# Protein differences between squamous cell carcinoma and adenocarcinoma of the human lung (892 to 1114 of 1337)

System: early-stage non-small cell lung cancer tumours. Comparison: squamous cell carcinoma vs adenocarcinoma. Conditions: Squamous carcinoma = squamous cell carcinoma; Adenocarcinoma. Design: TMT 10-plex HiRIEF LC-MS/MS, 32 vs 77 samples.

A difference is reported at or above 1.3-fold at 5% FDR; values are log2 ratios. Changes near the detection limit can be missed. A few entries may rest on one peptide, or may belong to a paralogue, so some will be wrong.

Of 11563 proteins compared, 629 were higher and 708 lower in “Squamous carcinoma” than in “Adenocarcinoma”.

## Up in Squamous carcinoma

| gene | name | log2 fold change | replicates agreeing |
| --- | --- | --- | --- |
| PTMS | Parathymosin | +0.5 | 24/32 |
| UBE2S | Ubiquitin-conjugating enzyme E2 S | +0.5 | 25/32 |
| ARHGEF19 | Rho guanine nucleotide exchange factor 19 | +0.5 | 28/32 |
| CKMT1A | Creatine kinase U-type, mitochondrial | +0.5 | 26/32 |
| NUDT1 | Oxidized purine nucleoside triphosphate hydrolase | +0.5 | 29/32 |
| PRP4K | Serine/threonine-protein kinase PRP4 homolog | +0.5 | 23/32 |
| NCAPG2 | Condensin-2 complex subunit G2 | +0.5 | 26/32 |
| MASTL | Serine/threonine-protein kinase greatwall | +0.5 | 25/32 |
| MSH2 | DNA mismatch repair protein Msh2 | +0.5 | 26/32 |
| FRAS1 | Extracellular matrix organizing protein FRAS1 | +0.5 | 24/32 |
| CD9 | CD9 molecule | +0.5 | 26/32 |
| SLC5A6 | Sodium-dependent multivitamin transporter | +0.5 | 27/32 |
| ARL4C | ADP-ribosylation factor-like protein 4C | +0.5 | 25/32 |
| SIAH2 | E3 ubiquitin-protein ligase SIAH2 | +0.5 | 28/30 |
| BACH2 | Transcription regulator protein BACH2 | +0.5 | 25/28 |
| ESCO2 | N-acetyltransferase ESCO2 | +0.5 | 24/32 |
| KRT19 | keratin 19 | +0.5 | 25/32 |
| BRD4 | Bromodomain-containing protein 4 | +0.5 | 25/32 |
| TMPRSS11E | Transmembrane protease serine 11E | +0.5 | 20/26 |
| SERPINI1 | Neuroserpin | +0.5 | 27/32 |
| PLA2G6 | 85/88 kDa calcium-independent phospholipase A2 | +0.5 | 28/32 |
| BUB1 | Mitotic checkpoint serine/threonine-protein kinase BUB1 | +0.4 | 24/32 |
| EEPD1 | Endonuclease/exonuclease/phosphatase family domain-containing protein 1 | +0.4 | 28/32 |
| RAD51D | DNA repair protein RAD51 homolog 4 | +0.4 | 19/22 |
| ERF | ETS domain-containing transcription factor ERF | +0.4 | 29/32 |
| ACOT7 | Cytosolic acyl coenzyme A thioester hydrolase | +0.4 | 30/32 |
| ASF1B | Histone chaperone ASF1B | +0.4 | 26/32 |
| CENPE | centromere protein E | +0.4 | 27/30 |
| TSPYL2 | Testis-specific Y-encoded-like protein 2 | +0.4 | 14/18 |
| POLR3G | RNA polymerase III subunit G | +0.4 | 21/30 |
| CHRAC1 | Chromatin accessibility complex protein 1 | +0.4 | 23/32 |
| GMNN | geminin, DNA replication inhibitor | +0.4 | 23/32 |
| FBXL19 | F-box and leucine rich repeat protein 19 | +0.4 | 26/32 |
| POLE2 | DNA polymerase epsilon subunit 2 | +0.4 | 24/32 |
| SMARCD1 | SWI/SNF-related matrix-associated actin-dependent regulator of chromatin subfamily D member 1 | +0.4 | 31/32 |
| MAP2K6 | Dual specificity mitogen-activated protein kinase kinase 6 | +0.4 | 27/32 |
| ABCF3 | ATP-binding cassette sub-family F member 3 | +0.4 | 30/32 |
| DCUN1D1 | DCN1-like protein 1 | +0.4 | 29/32 |
| HIF1A | Hypoxia-inducible factor 1-alpha | +0.4 | 27/32 |
| STAP2 | Signal-transducing adaptor protein 2 | +0.4 | 24/32 |
| DNAJB1 | DnaJ homolog subfamily B member 1 | +0.4 | 26/32 |
| CDCP1 | CUB domain-containing protein 1 | +0.4 | 25/32 |
| RRM2 | Ribonucleoside-diphosphate reductase subunit M2 | +0.4 | 24/32 |
| COL16A1 | Collagen alpha-1(XVI) chain | +0.4 | 23/32 |
| SPRTN | DNA-dependent metalloprotease SPRTN | +0.4 | 14/16 |
| ARHGAP19 | Rho GTPase-activating protein 19 | +0.4 | 20/28 |
| ATAD2B | ATPase family AAA domain-containing protein 2B | +0.4 | 27/32 |
| FKBP4 | Peptidyl-prolyl cis-trans isomerase FKBP4 | +0.4 | 25/32 |
| RAB34 | RAB34, member RAS oncogene family | +0.4 | 18/24 |
| BRWD1 | Bromodomain and WD repeat-containing protein 1 | +0.4 | 24/30 |
| AURKA | Aurora kinase A | +0.4 | 26/32 |
| PLK1 | Serine/threonine-protein kinase PLK1 | +0.4 | 27/32 |
| CCNB2 | G2/mitotic-specific cyclin-B2 | +0.4 | 28/32 |
| SERPINE1 | Plasminogen activator inhibitor 1 | +0.4 | 26/32 |
| BLM | RecQ-like DNA helicase BLM | +0.4 | 24/32 |
| GLI2 | GLI family zinc finger 2 | +0.4 | 21/30 |
| EYA3 | Protein phosphatase EYA3 | +0.4 | 25/32 |
| CRYBG1 | Beta/gamma crystallin domain-containing protein 1 | +0.4 | 29/32 |
| CSE1L | Exportin-2 | +0.4 | 30/32 |
| MB21D2 | Nucleotidyltransferase MB21D2 | +0.4 | 26/32 |
| IQCJ-SCHIP1 | IQCJ-SCHIP1 readthrough | +0.4 | 24/32 |
| CDK6 | Cyclin-dependent kinase 6 | +0.4 | 27/32 |
| SDK1 | sidekick cell adhesion molecule 1 | +0.4 | 26/32 |
| RCOR2 | REST corepressor 2 | +0.4 | 22/30 |
| TCF20 | Transcription factor 20 | +0.4 | 28/32 |
| SHPRH | E3 ubiquitin-protein ligase SHPRH | +0.4 | 31/32 |
| LARP6 | La-related protein 6 | +0.4 | 26/32 |
| CEP55 | Centrosomal protein of 55 kDa | +0.4 | 23/32 |
| PRICKLE3 | Prickle planar cell polarity protein 3 | +0.4 | 19/27 |
| TBPL1 | TATA box-binding protein-like 1 | +0.4 | 31/32 |
| JUNB | Transcription factor JunB | +0.4 | 25/32 |
| CDCA5 | Sororin | +0.4 | 22/31 |
| PHF6 | PHD finger protein 6 | +0.4 | 28/32 |
| DDX49 | Probable ATP-dependent RNA helicase DDX49 | +0.4 | 25/32 |
| POLA2 | DNA polymerase alpha subunit B | +0.4 | 26/32 |
| ABCA13 | ATP-binding cassette sub-family A member 13 | +0.4 | 17/22 |
| CENPK | centromere protein K | +0.4 | 24/32 |
| GMPS | GMP synthase [glutamine-hydrolyzing] | +0.4 | 26/32 |
| BCL7A | B-cell CLL/lymphoma 7 protein family member A | +0.4 | 28/30 |
| PSPH | Phosphoserine phosphatase | +0.4 | 24/32 |
| TRAF3IP2 | E3 ubiquitin ligase TRAF3IP2 | +0.4 | 31/32 |
| CEBPG | CCAAT/enhancer-binding protein gamma | +0.4 | 16/22 |
| C9orf85 | Uncharacterized protein C9orf85 | +0.4 | 22/28 |
| SH3BP1 | SH3 domain binding protein 1 | +0.4 | 29/32 |
| FSD1 | fibronectin type III and SPRY domain containing 1 | +0.4 | 23/30 |
| RIF1 | Telomere-associated protein RIF1 | +0.4 | 26/32 |
| PKMYT1 | Membrane-associated tyrosine- and threonine-specific cdc2-inhibitory kinase | +0.4 | 22/28 |
| QSER1 | glutamine and serine rich 1 | +0.4 | 28/32 |
| PAK2 | Serine/threonine-protein kinase PAK 2 | +0.4 | 31/32 |
| JAG2 | Protein jagged-2 | +0.4 | 20/26 |
| KRT19 | Keratin, type I cytoskeletal 19 | +0.4 | 23/32 |
| NOM1 | Nucleolar MIF4G domain-containing protein 1 | +0.4 | 26/32 |
| KDM7A | Lysine-specific demethylase 7A | +0.4 | 19/26 |
| MGME1 | Mitochondrial genome maintenance exonuclease 1 | +0.4 | 26/32 |
| TTLL12 | Tubulin--tyrosine ligase-like protein 12 | +0.4 | 29/32 |
| TYMS | Thymidylate synthase | +0.4 | 24/32 |
| MAPKBP1 | Mitogen-activated protein kinase-binding protein 1 | +0.4 | 30/32 |
| PANX1 | Pannexin-1 | +0.4 | 27/32 |
| MCM9 | DNA helicase MCM9 | +0.4 | 19/22 |
| FXR1 | RNA-binding protein FXR1 | +0.4 | 28/32 |
| KDM4A | Lysine-specific demethylase 4A | +0.4 | 26/32 |
| FAM162A | Protein FAM162A | +0.4 | 23/32 |
| ARID2 | AT-rich interactive domain-containing protein 2 | +0.4 | 28/32 |
| DDX11 | ATP-dependent DNA helicase DDX11 | +0.4 | 27/32 |
| IQCB1 | IQ calmodulin-binding motif-containing protein 1 | +0.4 | 26/32 |
| CREB5 | Cyclic AMP-responsive element-binding protein 5 | +0.4 | 24/32 |
| REXO4 | RNA exonuclease 4 | +0.4 | 26/32 |
| POLE3 | DNA polymerase epsilon subunit 3 | +0.4 | 25/32 |
| NOTCH1 | notch 1 | +0.4 | 29/32 |
| CCNA2 | Cyclin-A2 | +0.4 | 27/32 |
| TENM3 | Teneurin-3 | +0.4 | 23/32 |
| PTMS | parathymosin | +0.4 | 15/21 |

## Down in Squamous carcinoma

| gene | protein | log2 fold change | replicates agreeing |
| --- | --- | --- | --- |
| ALOX15B | Polyunsaturated fatty acid lipoxygenase ALOX15B | -0.5 | 17/21 |
| LACTB2 | Endoribonuclease LACTB2 | -0.5 | 30/32 |
| CRIP1 | Cysteine-rich protein 1 | -0.5 | 25/32 |
| UBL3 | Ubiquitin-like protein 3 | -0.5 | 31/32 |
| ADHFE1 | Hydroxyacid-oxoacid transhydrogenase, mitochondrial | -0.5 | 29/32 |
| CAPS | Calcyphosin | -0.5 | 23/32 |
| SIRT3 | NAD-dependent protein deacetylase sirtuin-3, mitochondrial | -0.5 | 26/32 |
| MRC1 | Macrophage mannose receptor 1 | -0.5 | 25/32 |
| CD34 | Hematopoietic progenitor cell antigen CD34 | -0.5 | 25/32 |
| SNX25 | Sorting nexin-25 | -0.5 | 26/32 |
| SEL1L3 | Protein sel-1 homolog 3 | -0.5 | 30/32 |
| SUSD2 | Sushi domain-containing protein 2 | -0.5 | 24/32 |
| SH3D21 | SH3 domain-containing protein 21 | -0.5 | 22/26 |
| PARP4 | Protein mono-ADP-ribosyltransferase PARP4 | -0.5 | 31/32 |
| GUSB | Beta-glucuronidase | -0.5 | 28/32 |
| CRB3 | Protein crumbs homolog 3 | -0.5 | 28/32 |
| ATP9A | Probable phospholipid-transporting ATPase IIA | -0.5 | 30/32 |
| LGALS3BP | Galectin-3-binding protein | -0.5 | 28/32 |
| ACHE | Acetylcholinesterase | -0.5 | 27/32 |
| ERGIC1 | Endoplasmic reticulum-Golgi intermediate compartment protein 1 | -0.5 | 31/32 |
| FNBP1L | Formin-binding protein 1-like | -0.5 | 30/32 |
| LZTS3 | Leucine zipper putative tumor suppressor 3 | -0.5 | 27/32 |
| DOCK5 | Dedicator of cytokinesis protein 5 | -0.5 | 29/32 |
| UPP1 | Uridine phosphorylase 1 | -0.5 | 27/32 |
| S100A13 | Protein S100-A13 | -0.5 | 30/32 |
| SYT7 | Synaptotagmin-7 | -0.5 | 27/32 |
| SRI | sorcin | -0.5 | 32/32 |
| SSH3 | Protein phosphatase Slingshot homolog 3 | -0.5 | 27/32 |
| CANT1 | Soluble calcium-activated nucleotidase 1 | -0.5 | 29/32 |
| EPS8 | Epidermal growth factor receptor kinase substrate 8 | -0.5 | 28/32 |
| EMB | Embigin | -0.5 | 26/32 |
| ITGA3 | Integrin alpha-3 | -0.5 | 28/32 |
| NCAM2 | neural cell adhesion molecule 2 | -0.5 | 26/32 |
| ICAM1 | Intercellular adhesion molecule 1 | -0.5 | 28/32 |
| P2RX4 | P2X purinoceptor 4 | -0.5 | 30/32 |
| CAPZB | F-actin-capping protein subunit beta | -0.5 | 18/24 |
| CADPS2 | Calcium-dependent secretion activator 2 | -0.5 | 15/16 |
| CYP24A1 | 1,25-dihydroxyvitamin D(3) 24-hydroxylase, mitochondrial | -0.5 | 24/32 |
| ARHGAP29 | Rho GTPase-activating protein 29 | -0.5 | 25/32 |
| TOR4A | Torsin-4A | -0.5 | 30/32 |
| ASRGL1 | Isoaspartyl peptidase/L-asparaginase | -0.5 | 29/32 |
| CAMK2A | Calcium/calmodulin-dependent protein kinase type II subunit alpha | -0.5 | 23/28 |
| JTB | Protein JTB | -0.5 | 31/32 |
| ACADS | Short-chain specific acyl-CoA dehydrogenase, mitochondrial | -0.5 | 27/32 |
| SHTN1 | Shootin-1 | -0.5 | 29/32 |
| RHPN1 | Rhophilin-1 | -0.5 | 19/22 |
| TGFBR2 | TGF-beta receptor type-2 | -0.5 | 26/32 |
| NEIL1 | Endonuclease 8-like 1 | -0.5 | 26/32 |
| DEGS2 | Sphingolipid delta(4)-desaturase/C4-monooxygenase DES2 | -0.5 | 28/32 |
| RAB27A | Ras-related protein Rab-27A | -0.5 | 28/32 |
| LDHD | Probable D-lactate dehydrogenase, mitochondrial | -0.5 | 28/32 |
| ENSP00000386653.1 |  | -0.5 | 20/24 |
| MAMDC2 | MAM domain-containing protein 2 | -0.5 | 25/32 |
| PBXIP1 | Pre-B-cell leukemia transcription factor-interacting protein 1 | -0.5 | 31/32 |
| PLA2G4A | Cytosolic phospholipase A2 | -0.5 | 27/32 |
| ELAPOR2 | Endosome/lysosome-associated apoptosis and autophagy regulator family member 2 | -0.5 | 25/32 |
| SLC9A8 | Sodium/hydrogen exchanger 8 | -0.5 | 25/32 |
| GDPD1 | Lysophospholipase D GDPD1 | -0.5 | 29/32 |
| CTSD | cathepsin D | -0.5 | 27/32 |
| ERBB2 | Receptor tyrosine-protein kinase erbB-2 | -0.5 | 29/32 |
| FYCO1 | FYVE and coiled-coil domain-containing protein 1 | -0.5 | 32/32 |
| PRKAG2 | 5'-AMP-activated protein kinase subunit gamma-2 | -0.5 | 30/32 |
| CAPN2 | Calpain-2 catalytic subunit | -0.5 | 30/32 |
| SLC35A2 | UDP-galactose translocator | -0.5 | 30/32 |
| PAFAH2 | Platelet-activating factor acetylhydrolase 2, cytoplasmic | -0.5 | 31/32 |
| TOM1L1 | target of myb1 like 1 membrane trafficking protein | -0.5 | 27/32 |
| DIPK1B | Divergent protein kinase domain 1B | -0.5 | 18/20 |
| C11orf96 | Uncharacterized protein C11orf96 | -0.5 | 25/28 |
| VWA5A | von Willebrand factor A domain-containing protein 5A | -0.5 | 23/32 |
| NBEAL1 | Neurobeachin-like protein 1 | -0.5 | 32/32 |
| CGNL1 | Cingulin-like protein 1 | -0.4 | 24/32 |
| HMGCL | Hydroxymethylglutaryl-CoA lyase, mitochondrial | -0.4 | 32/32 |
| FN3K | Fructosamine-3-kinase | -0.4 | 28/32 |
| NHERF2 | Na(+)/H(+) exchange regulatory cofactor NHE-RF2 | -0.4 | 28/32 |
| AGMAT | Guanidino acid hydrolase, mitochondrial | -0.4 | 23/32 |
| SGSH | N-sulphoglucosamine sulphohydrolase | -0.4 | 30/32 |
| GALNT6 | Polypeptide N-acetylgalactosaminyltransferase 6 | -0.4 | 28/32 |
| ACBD4 | Acyl-CoA-binding domain-containing protein 4 | -0.4 | 17/20 |
| AOC3 | Amine oxidase [copper-containing] 3 | -0.4 | 26/32 |
| TFCP2L1 | Transcription factor CP2-like protein 1 | -0.4 | 27/32 |
| PPP1R12B | Protein phosphatase 1 regulatory subunit 12B | -0.4 | 26/32 |
| ZDHHC9 | Palmitoyltransferase ZDHHC9 | -0.4 | 23/26 |
| CASQ2 | Calsequestrin-2 | -0.4 | 21/30 |
| LAMP2 | Lysosome-associated membrane glycoprotein 2 | -0.4 | 22/26 |
| FHOD1 | FH1/FH2 domain-containing protein 1 | -0.4 | 30/32 |
| ABLIM3 | Actin-binding LIM protein 3 | -0.4 | 21/28 |
| SYTL3 | synaptotagmin like 3 | -0.4 | 27/32 |
| TBC1D24 | TBC1 domain family member 24 | -0.4 | 31/32 |
| FLRT3 | Leucine-rich repeat transmembrane protein FLRT3 | -0.4 | 24/32 |
| PHKA1 | Phosphorylase b kinase regulatory subunit alpha, skeletal muscle isoform | -0.4 | 29/32 |
| WWC1 | Protein KIBRA | -0.4 | 31/32 |
| PON2 | paraoxonase 2 | -0.4 | 30/32 |
| ACOT2 | acyl-CoA thioesterase 2 | -0.4 | 29/32 |
| ALDOB | aldolase, fructose-bisphosphate B | -0.4 | 28/32 |
| MET | Hepatocyte growth factor receptor | -0.4 | 26/32 |
| TNFRSF10B | Tumor necrosis factor receptor superfamily member 10B | -0.4 | 30/32 |
| AKR7A3 | Aldo-keto reductase family 7 member A3 | -0.4 | 26/32 |
| PCTP | Phosphatidylcholine transfer protein | -0.4 | 29/32 |
| PRKCA | Protein kinase C alpha type | -0.4 | 28/32 |
| CYTH3 | Cytohesin-3 | -0.4 | 28/32 |
| CRAT | Carnitine O-acetyltransferase | -0.4 | 29/32 |
| ABCA3 | Phospholipid-transporting ATPase ABCA3 | -0.4 | 23/32 |
| TCEA3 | Transcription elongation factor A protein 3 | -0.4 | 25/32 |
| SLC25A35 | Solute carrier family 25 member 35 | -0.4 | 31/32 |
| SOWAHB | Ankyrin repeat domain-containing protein SOWAHB | -0.4 | 25/32 |
| VEPH1 | Ventricular zone-expressed PH domain-containing protein homolog 1 | -0.4 | 23/30 |
| AMT | Aminomethyltransferase, mitochondrial | -0.4 | 25/32 |
| RFTN1 | Raftlin | -0.4 | 27/32 |
| USP43 | Ubiquitin carboxyl-terminal hydrolase 43 | -0.4 | 29/32 |
| LTA4H | Leukotriene A-4 hydrolase | -0.4 | 31/32 |
| ITFG1 | T-cell immunomodulatory protein | -0.4 | 29/32 |